erpA – Putative iron-sulfur cluster insertion protein ErpA, Burkholderia cenocepacia

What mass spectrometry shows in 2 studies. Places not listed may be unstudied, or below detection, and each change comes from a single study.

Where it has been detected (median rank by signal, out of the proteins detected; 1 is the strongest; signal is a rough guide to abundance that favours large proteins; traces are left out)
cultured cells | no. 1700 of 3200 (2 studies, 1600 to 1900)

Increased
pglL deletion vs wild type — Burkholderia cenocepacia K56-2 whole cells grown in LB — 1.7x (n=5)
OGC deletion vs wild type — Burkholderia cenocepacia K56-2 whole cells grown in LB — 1.6x (n=5)
pglL and OGC double deletion vs wild type — Burkholderia cenocepacia K56-2 whole cells grown in LB — 1.5x (n=5)